Title: Rattus norvegicus Mitogen-activated protein kinase 15 (Mapk15) [Q9Z2A6]

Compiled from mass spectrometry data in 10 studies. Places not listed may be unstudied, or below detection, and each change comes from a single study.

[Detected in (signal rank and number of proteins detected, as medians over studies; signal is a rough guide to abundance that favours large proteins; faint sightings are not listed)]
brain; #360 of 2700 (3 studies, 230 to 1000)
testis; #720 of 3000 (2 studies, 510 to 940)
medial amygdala; #1300 of 4500 (1 study)
muscle; #820 of 1400 (1 study)
heart; #2100 of 5400 (2 studies, 890 to 3400)
astrocytes; #1800 of 3700 (1 study)
liver; #2000 of 3500 (2 studies, 1400 to 2600)
INS-1 cells; #2800 of 4600 (1 study)

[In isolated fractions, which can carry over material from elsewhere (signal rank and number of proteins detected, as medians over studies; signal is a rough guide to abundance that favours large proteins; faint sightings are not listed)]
INS-1E cells, cytoplasm; #540 of 6800 (1 study)

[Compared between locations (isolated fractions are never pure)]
skeletal muscle vs liver, both fresh frozen — Rattus norvegicus — 2.4× higher (n=4)
testis vs liver, both fresh frozen — Rattus norvegicus — 2.4× higher (n=4)